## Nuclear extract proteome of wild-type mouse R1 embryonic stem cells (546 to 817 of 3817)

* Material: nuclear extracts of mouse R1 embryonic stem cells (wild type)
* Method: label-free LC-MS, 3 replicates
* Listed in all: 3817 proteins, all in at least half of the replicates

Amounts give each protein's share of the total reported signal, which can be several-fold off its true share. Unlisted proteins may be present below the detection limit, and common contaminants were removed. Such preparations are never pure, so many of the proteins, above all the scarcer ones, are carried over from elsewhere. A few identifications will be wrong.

* Ncapg, Non-SMC condensin I complex, subunit G: 390 ppm
* Rcor2, REST corepressor 2: 390 ppm, annotated in: nucleus
* Nol6, Nucleolar protein 6: 390 ppm, annotated in: nucleus and nucleolus
* Gar1, H/ACA ribonucleoprotein complex subunit 1: 390 ppm, annotated in: nucleus and nucleolus
* Tbl3, Transducin beta-like protein 3: 380 ppm, annotated in: nucleus and nucleolus
* Paf1, RNA polymerase II-associated factor 1 homolog: 380 ppm, annotated in: nucleus
* Plec, Plectin: 380 ppm
* Ints7, Integrator complex subunit 7: 380 ppm, annotated in: nucleus and chromosome
* Wbp11, WW domain-binding protein 11: 380 ppm, annotated in: nucleus and cytoplasm
* Rdx, Radixin: 380 ppm, annotated in: cell membrane and cytoplasm
* Sf3b4, Splicing factor 3B subunit 4: 380 ppm, annotated in: nucleus
* Ddx51, ATP-dependent RNA helicase DDX51: 380 ppm, annotated in: nucleus and nucleolus
* H3c2/H3c1, Histone H3.2: 380 ppm, annotated in: nucleus and chromosome
* Rps5, Small ribosomal subunit protein uS7: 370 ppm, annotated in: cytoplasm and nucleus
* Cmas, N-acylneuraminate cytidylyltransferase: 370 ppm, annotated in: nucleus
* Plk1, Serine/threonine-protein kinase PLK1: 370 ppm, annotated in: nucleus and chromosome
* Mapre1, Microtubule-associated protein RP/EB family member 1: 370 ppm, annotated in: cytoplasm and cytoskeleton
* Fkbp3, Peptidyl-prolyl cis-trans isomerase FKBP3: 370 ppm, annotated in: nucleus
* Rbmxl2: 370 ppm
* Rad21, Double-strand-break repair protein rad21 homolog: 370 ppm, annotated in: nucleus and chromosome
* Tjp1, Tight junction protein 1: 370 ppm, annotated in: cell membrane and cell junction
* Tfrc, Transferrin receptor protein 1: 370 ppm, annotated in: cell membrane and melanosome
* Rbbp5, Retinoblastoma-binding protein 5: 370 ppm, annotated in: nucleus
* Coro1c, Coronin-1C: 370 ppm, annotated in: cell membrane and cell projection
* Zdbf2, DBF4-type zinc finger-containing protein 2 homolog: 370 ppm
* Nup88, Nuclear pore complex protein Nup88: 370 ppm, annotated in: nucleus and nuclear pore complex
* Rpl11, Large ribosomal subunit protein uL5: 370 ppm, annotated in: nucleus and nucleolus
* Sf3b6, Splicing factor 3B subunit 6: 370 ppm, annotated in: nucleus
* Ints6, Integrator complex subunit 6: 370 ppm, annotated in: nucleus and chromosome
* Taf6, Transcription initiation factor TFIID subunit 6: 370 ppm, annotated in: nucleus
* Cbr4, 3-oxoacyl-[acyl-carrier-protein] reductase: 360 ppm, annotated in: mitochondrion
* Topbp1, DNA topoisomerase 2-binding protein 1: 360 ppm, annotated in: nucleus and chromosome
* Nudt16l1, Tudor-interacting repair regulator protein: 360 ppm, annotated in: nucleus
* Ddx49, Probable ATP-dependent RNA helicase DDX49: 360 ppm, annotated in: nucleus and nucleolus
* Tasor, Protein TASOR: 360 ppm, annotated in: nucleus and chromosome
* Ddx52, Probable ATP-dependent RNA helicase DDX52: 360 ppm, annotated in: nucleus and nucleolus
* Rps19, Small ribosomal subunit protein eS19: 360 ppm, annotated in: cytoplasm and nucleus
* Calr, Calreticulin: 360 ppm, annotated in: endoplasmic reticulum and cytoplasm
* Hdac2, Histone deacetylase 2: 360 ppm, annotated in: nucleus and cytoplasm
* Tpm3, Tpm3 protein: 360 ppm
* Tfcp2l1, Transcription factor CP2-like protein 1: 350 ppm, annotated in: nucleus
* Tial1, Nucleolysin TIAR: 350 ppm
* Hadhb, Trifunctional enzyme subunit beta, mitochondrial: 350 ppm, annotated in: mitochondrion and endoplasmic reticulum
* Rybp, RING1 and YY1-binding protein: 350 ppm, annotated in: nucleus and cytoplasm
* Csnk2b, Casein kinase II subunit beta: 350 ppm, annotated in: nucleus
* Cdk11b, Cyclin-dependent kinase 11B: 350 ppm
* Wdr36, WD repeat domain 36: 350 ppm
* Tubb5, Tubulin beta-5 chain: 350 ppm, annotated in: cytoplasm and cytoskeleton
* Ctcf, Transcriptional repressor CTCF: 340 ppm, annotated in: nucleus and nucleoplasm
* Rpl19, Large ribosomal subunit protein eL19: 340 ppm, annotated in: cytoplasm
* Rpl26, Large ribosomal subunit protein uL24: 340 ppm, annotated in: cytoplasm
* Chtop, Chromatin target of PRMT1 protein: 340 ppm, annotated in: nucleus and nucleolus
* Ap2a1, AP-2 complex subunit alpha-1: 340 ppm, annotated in: cell membrane and membrane
* Tjp2, Tight junction protein 2: 340 ppm, annotated in: cell junction and adherens junction
* Llgl2, LLGL scribble cell polarity complex component 2: 340 ppm, annotated in: cytoplasm
* Bms1, BMS1 homolog, ribosome assembly protein (Yeast): 340 ppm
* Magoh/Magohb, Protein mago nashi homolog: 340 ppm, annotated in: nucleus and cytoplasm
* Rpp30, Ribonuclease P protein subunit p30: 330 ppm, annotated in: nucleus and nucleolus
* Wtap, Pre-mRNA-splicing regulator WTAP: 330 ppm, annotated in: nucleus and nucleoplasm
* Wdr43, WD repeat-containing protein 43: 330 ppm, annotated in: nucleus and nucleolus
* Stag1, Cohesin subunit SA-1: 330 ppm, annotated in: nucleus and chromosome
* Uhrf1, E3 ubiquitin-protein ligase UHRF1: 330 ppm, annotated in: nucleus
* Gtpbp4, GTP-binding protein 4: 330 ppm, annotated in: nucleus and nucleolus
* Exosc10, Exosome complex component 10: 330 ppm, annotated in: cytoplasm and nucleus
* Mrpl12, Large ribosomal subunit protein bL12m: 330 ppm, annotated in: mitochondrion
* Rps25, Small ribosomal subunit protein eS25: 330 ppm, annotated in: cytoplasm
* Agps, Alkyldihydroxyacetonephosphate synthase, peroxisomal: 330 ppm, annotated in: peroxisome
* IntS13, Integrator complex subunit 13: 330 ppm, annotated in: nucleus and cytoplasm
* Rbm26, RNA-binding protein 26: 330 ppm
* Nipbl, Nipped-B-like protein: 330 ppm, annotated in: nucleus and chromosome
* Rps12, Small ribosomal subunit protein eS12: 330 ppm, annotated in: nucleus and nucleolus
* Acadm, Medium-chain specific acyl-CoA dehydrogenase, mitochondrial: 320 ppm, annotated in: mitochondrion
* Supt6h, Transcription elongation factor SPT6: 320 ppm, annotated in: nucleus
* Sdhb, Succinate dehydrogenase [ubiquinone] iron-sulfur subunit, mitochondrial: 320 ppm, annotated in: mitochondrion
* Ncbp1, Nuclear cap-binding protein subunit 1: 320 ppm, annotated in: nucleus and cytoplasm
* Cct5, T-complex protein 1 subunit epsilon: 320 ppm, annotated in: cytoplasm and cytoskeleton
* Kmt2d, Histone-lysine N-methyltransferase 2D: 320 ppm, annotated in: nucleus
* Cenpf, Centromere protein F: 320 ppm
* Zmym4, Zinc finger MYM-type protein 4: 320 ppm
* Rpl14, Large ribosomal subunit protein eL14: 320 ppm, annotated in: cytoplasm
* Rpa1, Replication protein A 70 kDa DNA-binding subunit: 320 ppm, annotated in: nucleus and pml body
* Nfrkb, Nuclear factor related to kappa-B-binding protein: 310 ppm, annotated in: nucleus
* Prdx1, Peroxiredoxin-1: 310 ppm, annotated in: cytoplasm
* Uqcrc1, Cytochrome b-c1 complex subunit 1, mitochondrial: 310 ppm, annotated in: mitochondrion
* Cstf2, Cleavage stimulation factor subunit 2: 310 ppm, annotated in: nucleus
* Ints5, Integrator complex subunit 5: 310 ppm, annotated in: nucleus and cytoplasm
* Cbx3, Chromobox protein homolog 3: 310 ppm, annotated in: nucleus
* Rpl9, Large ribosomal subunit protein uL6: 310 ppm, annotated in: cytoplasm
* Rbm19, Probable RNA-binding protein 19: 310 ppm, annotated in: nucleus and nucleolus
* Nop10, H/ACA ribonucleoprotein complex subunit 3: 310 ppm, annotated in: nucleus and nucleolus
* Emg1, Ribosomal RNA small subunit methyltransferase NEP1: 310 ppm, annotated in: nucleus and nucleolus
* Cs, Citrate synthase, mitochondrial: 310 ppm, annotated in: mitochondrion
* Atp5f1d, ATP synthase F(1) complex subunit delta, mitochondrial: 310 ppm, annotated in: mitochondrion
* Mfap1b/Mfap1a, Microfibrillar-associated protein 1B: 310 ppm, annotated in: nucleus
* Srsf10, Serine/arginine-rich splicing factor 10: 310 ppm, annotated in: nucleus
* Zc3h13, Zinc finger CCCH domain-containing protein 13: 310 ppm, annotated in: nucleus and nucleoplasm
* G3bp1, Ras GTPase-activating protein-binding protein 1: 310 ppm, annotated in: cytoplasm and cytosol
* Frg1, Protein FRG1: 310 ppm, annotated in: nucleus and cajal body
* Grwd1, Glutamate-rich WD repeat-containing protein 1: 300 ppm, annotated in: nucleus and nucleolus
* Adnp, Activity-dependent neuroprotector homeobox protein: 300 ppm, annotated in: nucleus and chromosome
* Champ1, Chromosome alignment-maintaining phosphoprotein 1: 300 ppm, annotated in: nucleus and chromosome
* Ints2, Integrator complex subunit 2: 300 ppm, annotated in: nucleus and cytoplasm
* Kri1, Protein KRI1 homolog: 300 ppm
* Rpl8, Large ribosomal subunit protein uL2: 300 ppm, annotated in: cytoplasm
* Qki, KH domain-containing RNA-binding protein QKI: 300 ppm, annotated in: cytoplasm and nucleus
* Kpna3, Importin subunit alpha-4: 300 ppm, annotated in: cytoplasm and nucleus
* Atp5mf, ATP synthase F(0) complex subunit f, mitochondrial: 300 ppm, annotated in: mitochondrion
* Wdr3, WD repeat-containing protein 3: 300 ppm, annotated in: nucleus and nucleolus
* Acly, ATP-citrate synthase: 300 ppm, annotated in: cytoplasm and cytosol
* Lrpap1, Alpha-2-macroglobulin receptor-associated protein: 300 ppm, annotated in: rough endoplasmic reticulum lumen and endoplasmic reticulum
* Polr2h, DNA-directed RNA polymerases I, II, and III subunit RPABC3: 300 ppm, annotated in: nucleus and nucleolus
* Cwc22, Pre-mRNA-splicing factor CWC22 homolog: 300 ppm, annotated in: nucleus
* Myh10, Myosin-10: 300 ppm, annotated in: cell projection and lamellipodium
* Dst, Dystonin: 300 ppm, annotated in: cytoplasm and cytoskeleton
* Dhx8, ATP-dependent RNA helicase DHX8: 290 ppm, annotated in: nucleus
* Calm3/Calm2/Calm1/…, Calmodulin-3: 290 ppm, annotated in: cytoplasm and cytoskeleton
* Htatsf1, 17S U2 SnRNP complex component HTATSF1: 290 ppm, annotated in: nucleus and chromosome
* Csde1, Cold shock domain-containing protein E1: 290 ppm, annotated in: cytoplasm and stress granule
* Taf5, Transcription initiation factor TFIID subunit 5: 290 ppm, annotated in: nucleus
* Cggbp1, CGG triplet repeat-binding protein 1: 290 ppm, annotated in: nucleus
* Tet2, Methylcytosine dioxygenase TET2: 290 ppm, annotated in: nucleus and chromosome
* LRWD1, Leucine-rich repeat and WD repeat-containing protein 1: 290 ppm, annotated in: nucleus and chromosome
* Morf4l2, Mortality factor 4-like protein 2: 290 ppm, annotated in: nucleus
* Msn, Moesin: 290 ppm, annotated in: cell membrane and cytoplasm
* Septin9, Septin-9: 290 ppm, annotated in: cytoplasm and cytoskeleton
* Rpl28, Large ribosomal subunit protein eL28: 280 ppm, annotated in: cytoplasm
* Rps18, Small ribosomal subunit protein uS13: 280 ppm, annotated in: cytoplasm
* Rpl31, Large ribosomal subunit protein eL31: 280 ppm, annotated in: cytoplasm
* Sugp1, SURP and G-patch domain-containing protein 1: 280 ppm, annotated in: nucleus
* Rps2, Small ribosomal subunit protein uS5: 280 ppm, annotated in: cytoplasm and nucleus
* Rpl27a, Large ribosomal subunit protein uL15: 280 ppm, annotated in: cytoplasm
* Chd7, Chromodomain-helicase-DNA-binding protein 7: 280 ppm, annotated in: nucleus
* Gnb1, Guanine nucleotide-binding protein G(I)/G(S)/G(T) subunit beta-1: 280 ppm
* Hsp90b1, Endoplasmin: 280 ppm, annotated in: endoplasmic reticulum and sarcoplasmic reticulum lumen
* Sec61a1, Protein transport protein Sec61 subunit alpha isoform 1: 280 ppm, annotated in: endoplasmic reticulum
* Hspa4, Heat shock 70 kDa protein 4: 280 ppm, annotated in: cytoplasm
* Chd1l, Chromodomain-helicase-DNA-binding protein 1-like: 280 ppm, annotated in: nucleus and chromosome
* Rpl18a, Large ribosomal subunit protein eL20: 280 ppm, annotated in: cytoplasm
* Tagln2, Transgelin-2: 280 ppm
* Polr1b, DNA-directed RNA polymerase I subunit RPA2: 280 ppm, annotated in: nucleus and nucleolus
* Thoc5, THO complex subunit 5 homolog: 280 ppm, annotated in: nucleus and cytoplasm
* Ints9, Integrator complex subunit 9: 280 ppm, annotated in: nucleus and cytoplasm
* Hsd17b10, 3-hydroxyacyl-CoA dehydrogenase type-2: 280 ppm, annotated in: mitochondrion
* Brca1, Breast cancer type 1 susceptibility protein homolog: 280 ppm, annotated in: nucleus and chromosome
* Ndufa4, Cytochrome c oxidase subunit NDUFA4: 280 ppm, annotated in: mitochondrion
* Cox4i1, Cytochrome c oxidase subunit 4 isoform 1, mitochondrial: 280 ppm, annotated in: mitochondrion
* Cbx5, Chromobox protein homolog 5: 280 ppm, annotated in: nucleus and chromosome
* Rbm8a, RNA-binding protein 8A: 280 ppm, annotated in: nucleus and cytoplasm
* Rbm28, RNA-binding protein 28: 280 ppm, annotated in: nucleus and nucleolus
* Strap, Serine-threonine kinase receptor-associated protein: 280 ppm, annotated in: cytoplasm and nucleus
* Paics, Bifunctional phosphoribosylaminoimidazole carboxylase/phosphoribosylaminoimidazole succinocarboxamide synthetase: 280 ppm
* Acaa1a/Acaa1b, 3-ketoacyl-CoA thiolase A, peroxisomal: 280 ppm, annotated in: peroxisome
* Mthfd2, Bifunctional methylenetetrahydrofolate dehydrogenase/cyclohydrolase, mitochondrial: 270 ppm, annotated in: mitochondrion
* Brd8, Bromodomain-containing protein 8: 270 ppm, annotated in: nucleus
* Hsd17b4, Peroxisomal multifunctional enzyme type 2: 270 ppm, annotated in: peroxisome
* Rpl13a, Large ribosomal subunit protein uL13: 270 ppm, annotated in: cytoplasm
* Smc5, Structural maintenance of chromosomes protein 5: 270 ppm, annotated in: nucleus and chromosome
* Luc7l, Putative RNA-binding protein Luc7-like 1: 270 ppm
* Bud31, Protein BUD31 homolog: 270 ppm, annotated in: nucleus
* Mthfd1l, Monofunctional C1-tetrahydrofolate synthase, mitochondrial: 270 ppm, annotated in: mitochondrion
* Mtf2, Metal-response element-binding transcription factor 2: 270 ppm, annotated in: nucleus
* Dhodh, Dihydroorotate dehydrogenase (quinone), mitochondrial: 270 ppm, annotated in: mitochondrion
* Taf1, Transcription initiation factor TFIID subunit 1: 270 ppm, annotated in: nucleus
* Fanci, Fanconi anemia group I protein homolog: 270 ppm, annotated in: nucleus and cytoplasm
* Ppih, Peptidyl-prolyl cis-trans isomerase H: 270 ppm, annotated in: nucleus and cytoplasm
* Skic8, Superkiller complex protein 8: 270 ppm, annotated in: nucleus and cytoplasm
* Cct7, T-complex protein 1 subunit eta: 270 ppm, annotated in: cytoplasm
* Timm13, Mitochondrial import inner membrane translocase subunit Tim13: 270 ppm, annotated in: mitochondrion
* Rps20, Small ribosomal subunit protein uS10: 270 ppm, annotated in: cytoplasm
* Vapa, Vesicle-associated membrane protein-associated protein A: 270 ppm, annotated in: endoplasmic reticulum and cell membrane
* Ogdh, 2-oxoglutarate dehydrogenase complex component E1: 260 ppm, annotated in: mitochondrion and nucleus
* Cul1, Cullin-1: 260 ppm
* Denr, Density-regulated protein: 260 ppm, annotated in: cytoplasm
* Abce1, ATP-binding cassette sub-family E member 1: 260 ppm, annotated in: cytoplasm and mitochondrion
* Ppig, Peptidyl-prolyl cis-trans isomerase G: 260 ppm, annotated in: nucleus
* Actr2, Actin-related protein 2: 260 ppm, annotated in: cytoplasm and cytoskeleton
* Pdia6, Protein disulfide-isomerase A6: 260 ppm, annotated in: endoplasmic reticulum and cell membrane
* Slc25a4, ADP/ATP translocase 1: 260 ppm, annotated in: mitochondrion and membrane
* Crnkl1, Crooked neck-like protein 1: 260 ppm, annotated in: nucleus
* Tkt, Transketolase: 260 ppm
* Mta3, Metastasis-associated protein MTA3: 260 ppm, annotated in: nucleus and cytoplasm
* Tfip11, Tuftelin-interacting protein 11: 260 ppm, annotated in: cytoplasm and nucleus
* Lsm4, U6 snRNA-associated Sm-like protein LSm4: 260 ppm, annotated in: nucleus
* Nup37, Nucleoporin Nup37: 260 ppm, annotated in: chromosome and centromere
* Terf1, Telomeric repeat-binding factor 1: 260 ppm, annotated in: nucleus and chromosome
* Chaf1a, Chromatin assembly factor 1 subunit A: 260 ppm, annotated in: nucleus
* Zc3h14, Zinc finger CCCH domain-containing protein 14: 260 ppm, annotated in: nucleus
* Nop14, Nucleolar protein 14: 260 ppm, annotated in: nucleus and nucleolus
* Dmap1, DNA methyltransferase 1-associated protein 1: 260 ppm, annotated in: nucleus and cytoplasm
* Upf1, Regulator of nonsense transcripts 1: 260 ppm, annotated in: cytoplasm and p-body
* Polr2e, DNA-directed RNA polymerases I, II, and III subunit RPABC1: 260 ppm, annotated in: nucleus and nucleolus
* Kif11, Kinesin-like protein KIF11: 260 ppm, annotated in: cytoplasm and cytoskeleton
* Nvl, Nuclear valosin-containing protein-like: 260 ppm, annotated in: nucleus and nucleolus
* Polr1e, DNA-directed RNA polymerase I subunit RPA49: 260 ppm, annotated in: nucleus and nucleolus
* Lonp1, Lon protease homolog, mitochondrial: 260 ppm, annotated in: mitochondrion
* Prmt1, Protein arginine N-methyltransferase 1: 250 ppm, annotated in: nucleus and nucleoplasm
* Mtx1, Metaxin-1: 250 ppm, annotated in: mitochondrion
* Ppp1cc, Serine/threonine-protein phosphatase PP1-gamma catalytic subunit: 250 ppm, annotated in: cytoplasm and nucleus
* Kdm3a, Lysine-specific demethylase 3A: 250 ppm, annotated in: cytoplasm and nucleus
* Farsb, Phenylalanine--tRNA ligase beta subunit: 250 ppm, annotated in: cytoplasm
* Emd, Emerin: 250 ppm, annotated in: nucleus
* Idh2, Isocitrate dehydrogenase [NADP], mitochondrial: 250 ppm, annotated in: mitochondrion
* Pgk1, Phosphoglycerate kinase 1: 250 ppm, annotated in: cytoplasm and cytosol
* Rps14, Small ribosomal subunit protein uS11: 250 ppm, annotated in: cytoplasm and nucleus
* Rpl32, Large ribosomal subunit protein eL32: 250 ppm, annotated in: cytoplasm
* Rbpms, RNA-binding protein with multiple splicing: 250 ppm, annotated in: nucleus and cytoplasm
* Rpl24, Large ribosomal subunit protein eL24: 250 ppm, annotated in: cytoplasm
* Pitrm1, Presequence protease, mitochondrial: 250 ppm, annotated in: mitochondrion
* Hmox1, Heme oxygenase 1: 250 ppm, annotated in: endoplasmic reticulum
* Riox2, Ribosomal oxygenase 2: 250 ppm, annotated in: nucleus and nucleolus
* Nhp2, H/ACA ribonucleoprotein complex subunit 2: 250 ppm, annotated in: nucleus and nucleolus
* Rbm5, RNA-binding protein 5: 250 ppm, annotated in: nucleus
* Ppil2, RING-type E3 ubiquitin-protein ligase PPIL2: 250 ppm, annotated in: nucleus
* Atad5, ATPase family AAA domain-containing protein 5: 250 ppm, annotated in: nucleus
* Rps16, Small ribosomal subunit protein uS9: 250 ppm, annotated in: cytoplasm and nucleus
* Ap2a2, AP-2 complex subunit alpha-2: 250 ppm, annotated in: cell membrane and membrane
* Gtse1, G2 and S phase-expressed protein 1: 250 ppm, annotated in: cytoplasm and cytoskeleton
* Naca, Nascent polypeptide-associated complex subunit alpha: 250 ppm, annotated in: cytoplasm and nucleus
* Kif2a, Kinesin-like protein KIF2A: 240 ppm, annotated in: cytoplasm and cytoskeleton
* Mre11, Double-strand break repair protein MRE11: 240 ppm, annotated in: nucleus and chromosome
* Gtf3c2, General transcription factor 3C polypeptide 2: 240 ppm, annotated in: nucleus
* Gnl3, Guanine nucleotide-binding protein-like 3: 240 ppm, annotated in: nucleus and nucleolus
* Atrx, Transcriptional regulator ATRX: 240 ppm, annotated in: nucleus and chromosome
* Gtf2f2, General transcription factor IIF subunit 2: 240 ppm, annotated in: nucleus
* Ints10, Integrator complex subunit 10: 240 ppm, annotated in: nucleus
* Patz1, POZ (BTB) and AT hook-containing zinc finger 1: 240 ppm, annotated in: nucleus
* Prp4k, Serine/threonine-protein kinase PRP4 homolog: 240 ppm, annotated in: nucleus and chromosome
* Sp1, Transcription factor Sp1: 240 ppm, annotated in: nucleus and cytoplasm
* Epb41l2, Band 4.1-like protein 2: 240 ppm, annotated in: cytoplasm and cytoskeleton
* Klf4, Krueppel-like factor 4: 240 ppm, annotated in: nucleus and cytoplasm
* Stag2, Cohesin subunit SA-2: 240 ppm, annotated in: nucleus and chromosome
* Arpc2, Actin-related protein 2/3 complex subunit 2: 240 ppm, annotated in: cytoplasm and cytoskeleton
* Scaf8, SR-related and CTD-associated factor 8: 240 ppm, annotated in: nucleus
* Wdr75, WD repeat-containing protein 75 second beta-propeller domain-containing protein: 240 ppm
* Hadh, Hydroxyacyl-coenzyme A dehydrogenase, mitochondrial: 240 ppm, annotated in: mitochondrion and nucleus
* Tomm70, Mitochondrial import receptor subunit TOM70: 240 ppm, annotated in: mitochondrion
* Ywhaz, 14-3-3 protein zeta/delta: 240 ppm, annotated in: cytoplasm and melanosome
* Ppp2ca, Serine/threonine-protein phosphatase 2A catalytic subunit alpha isoform: 240 ppm, annotated in: cytoplasm and nucleus
* Kif23, Kinesin-like protein KIF23: 240 ppm, annotated in: nucleus and cytoplasm
* H1-2, Histone H1.2: 240 ppm, annotated in: nucleus and chromosome
* Nup35, Nucleoporin NUP35: 240 ppm, annotated in: nucleus and nuclear pore complex
* Myh9, Myosin-9: 240 ppm, annotated in: cytoplasm and cytoskeleton
* Farsa, Phenylalanine--tRNA ligase alpha subunit: 240 ppm, annotated in: cytoplasm
* Coil, Coilin: 240 ppm, annotated in: nucleus and cajal body
* Arpc1b, Actin-related protein 2/3 complex subunit 1B: 240 ppm, annotated in: cytoplasm and cytoskeleton
* Ywhag, 14-3-3 protein gamma: 230 ppm, annotated in: cytoplasm and cytosol
* Rpl17, Large ribosomal subunit protein uL22: 230 ppm, annotated in: cytoplasm
* Ssu72, RNA polymerase II subunit A C-terminal domain phosphatase SSU72: 230 ppm, annotated in: nucleus and cytoplasm
* Rfx1, MHC class II regulatory factor RFX1: 230 ppm, annotated in: nucleus
* Snrpb2, U2 small nuclear ribonucleoprotein B'': 230 ppm, annotated in: nucleus
* Orc5, Origin recognition complex subunit 5: 230 ppm, annotated in: nucleus and chromosome
* Rbbp6, E3 ubiquitin-protein ligase RBBP6: 230 ppm, annotated in: nucleus and nucleolus
* Pdha1, Pyruvate dehydrogenase E1 component subunit alpha, somatic form, mitochondrial: 230 ppm, annotated in: mitochondrion
* Racgap1, Rac GTPase-activating protein 1: 230 ppm, annotated in: nucleus and cytoplasm
* Wdr89, WD repeat-containing protein 89: 230 ppm
* Rai14, Ankycorbin: 230 ppm, annotated in: cytoplasm and cytoskeleton
* Setd1a, Histone-lysine N-methyltransferase SETD1A: 230 ppm, annotated in: nucleus and chromosome
* Prpf38a, Pre-mRNA-splicing factor 38A: 230 ppm, annotated in: nucleus
* Gmps, GMP synthase [glutamine-hydrolyzing]: 230 ppm, annotated in: cytoplasm and cytosol
* Thoc3, THO complex subunit 3: 230 ppm, annotated in: nucleus
* Rps10, Small ribosomal subunit protein eS10: 230 ppm, annotated in: cytoplasm and nucleus
* Tmem214, Transmembrane protein 214: 230 ppm, annotated in: endoplasmic reticulum
* Nol11, Nucleolar protein 11: 230 ppm, annotated in: nucleus and nucleolus
* Utp4, U3 small nucleolar RNA-associated protein 4 homolog: 230 ppm, annotated in: nucleus and nucleolus
* Rpl21, Large ribosomal subunit protein eL21: 220 ppm, annotated in: cytoplasm and cytosol
* Polr1c, DNA-directed RNA polymerases I and III subunit RPAC1: 220 ppm, annotated in: nucleus and cytoplasm
* Maz, Myc-associated zinc finger protein: 220 ppm, annotated in: nucleus
* Srsf9, Serine/arginine-rich splicing factor 9: 220 ppm, annotated in: nucleus
* Blm, RecQ-like DNA helicase BLM: 220 ppm, annotated in: nucleus
* Paxbp1, PAX3- and PAX7-binding protein 1: 220 ppm, annotated in: nucleus
* Utp14a, U3 small nucleolar RNA-associated protein 14 homolog A: 220 ppm, annotated in: nucleus and nucleolus
* Tox4, TOX high mobility group box family member 4: 220 ppm, annotated in: nucleus and chromosome